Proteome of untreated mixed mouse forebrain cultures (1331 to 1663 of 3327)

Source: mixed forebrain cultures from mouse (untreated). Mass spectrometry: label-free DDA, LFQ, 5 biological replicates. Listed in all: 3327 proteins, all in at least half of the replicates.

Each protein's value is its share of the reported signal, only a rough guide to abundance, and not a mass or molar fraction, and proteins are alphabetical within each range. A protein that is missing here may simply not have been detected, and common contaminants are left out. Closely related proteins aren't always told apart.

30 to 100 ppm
Abce1; Abhd12; Acin1; Aco1; Acot13; Acot9/Acot10; Acsl4; Actr10; Adpgk; Afap1; Agfg1; Agl; Agpat4; Ahcyl2; Akr7a2; Ankfy1; Apba1; Aplp2; Arf4; Arfgef3; Arl1; Arl3; Arpc3; Arsb; Atat1; Atic; Atl2; Atp13a1; Atp9a.
Auh; Bcas1; Bckdha; Bclaf1; Bri3bp; Btbd8; Cacnb4; Cacng8; Cadm1; Capn2; Caprin1; Ccdc136; Ccdc47; Ccny; Cd81; Cd99l2; Chchd6; Chl1; Chordc1; Cirbp; Clasp1; Clcn6; Clta; Clybl; Cnr1; Coasy; Cops2; Cops3; Cops5.
Coro1b; Coro2b; Cpd; Cpne4; Cpt2; Crat; Crip2; Crk; Cspg4; Ctps1; Cyria; Dbnl; Ddb1; Ddx6; Decr1; Dhcr24; Dhcr7; Dhodh; Dip2b; Dlg1; Dnajc13; Dpm1; Dtna; Dusp3; Dync1i2; Ech1; Eci2; Edc4; Efr3b.
Eif1/Eif1b; Eif3e; Eif3h; Eif4h; Eif5; Elavl4; Elp1; Emc3; Eml4; Epdr1; Erc2; Etf1; Ethe1; Exoc2; Exoc4; Fads1; FAM120A; Farsb; Fbl; G3bp2; Gas7; Gba1; Gcn1; Gde1; Glrx3; Gmps; Gns; Golga2; Gpc1.
Gps1; Gpx1; Grb2; Grin1; Grin2b; Gripap1; Gsk3a; Gsn; Hccs; Hcn1; Hdhd2; Hexb; Hk2; Hnrnpf; Hnrnpll; Hsdl2; Hspa2; Htt; Huwe1; Icam5; Inpp4a; Inpp5a; Isca2; Isoc1; Itgav; Itgb1; Itpa; Jpt1; Kars1.
Kcnj10; Khdrbs3; Kif21a; Klc2; Kras; Lancl1; Letmd1; Lgalsl; Lman2; Lnpk; Lrpap1; Lrrc47; Lss; Ly6h; Map1s; Map2k4; Mapk8; Mark2; Mark3; Mesd; Mfn2; Mob4; Mogs; Mpi; Mrpl37; Mrpl4; Mrps27; Mtatp6; Mthfd1.
Mtx2; Myh14; Naca; Nadk2; Nans; Ndufa11; Ndufb7; Ndufs5; Nectin1; Nfu1; Nherf1; Nipsnap3b; Nit2; Nlgn3; Nova2; Nudt3; Numbl; Nup155; Ogt; Olfm1; Osbp; Osbpl1a; Pak1; Pbxip1; Pcdh7; Pck2; Pfdn5; Pgap1; Pgp.
Pkp4; Plaa; Plpbp; Plxna2; Plxnb2; Plxnd1; Pon2; Ppm1h; Ppp1r1a; Ppp2r5d; Preb; Prmt5; Psip1; Psmb7; Psmd8; Psph; Ptbp1; Ptcd3; Ptges2; Ptpn11; Qars1; Rab12; Rab35; Rab39b; Rab4b; Rab5b; Rabep1; Rabgap1; Rap1a.
Rap1gap; Rap2b; Rasgrp2; Rbbp4; Rdh14; Reep5; Rhot2; Rnpep; Robo2; Rock2; Rpl19; Rpl21; Rpl26; Rpl30; Rps11; Rps21; Rps27; Rragc; Safb; Scai; Sccpdh; Scfd1; Scg5; Sdc3; Sec31a; Sec61a1; Sestd1; Sf3a3; Sf3b2.
Sgta; Sh3bgrl3; Sh3glb1; Shank2; Sipa1l1; Slc12a2; Slc16a1; Slc2a1; Slc30a1; Slc7a3; Snrnp70; Snrpb/Snrpn; Snrpd2; Snrpe; Snx2; Snx27; Snx3; Snx4; Sorbs2; Spr; Srprb; Srr; Srsf2; Srsf5; Ssr1; Ssr4; Stt3a; Stub1; Stxbp5.
Suclg2; Tars1; Tbrg4; Tfg; Thop1; Timm29; Timm9; Tjp2; Tm9sf3; Tm9sf4; Tmem30a; Tmem33; Tmem43; Tnpo2; Tnpo3; Tor1aip1; Tpd52; Tpm3; Tpp1; Tprg1l; Tra2b; Ttyh1; Ttyh3; Twf1; Txn; Txnl1; Ubxn4; Ufm1; Ugt8.
Unc13a; Vamp1; Vars1; Vcl; Vcpip1; Vps26a; Vta1; Vwa8; Wasf3; Wdfy1; Wfs1; Zfr; Zmpste24; Znf326.